**Oryza sativa Os02g0250600 (Late embryogenesis abundant domain-containing protein) [A0A0P0VH71]**

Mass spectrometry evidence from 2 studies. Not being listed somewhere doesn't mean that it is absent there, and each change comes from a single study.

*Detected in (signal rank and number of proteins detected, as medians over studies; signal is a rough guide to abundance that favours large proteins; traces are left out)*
- seed  no. 240 of 6000 (1 study)

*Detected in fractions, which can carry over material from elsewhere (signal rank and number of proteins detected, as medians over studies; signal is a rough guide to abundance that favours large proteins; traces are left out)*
- mature grain, starch granules  no. 230 of 1200 (1 study)

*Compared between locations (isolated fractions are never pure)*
- Oryza sativa | seed vs leaf | 200-fold higher (n=3)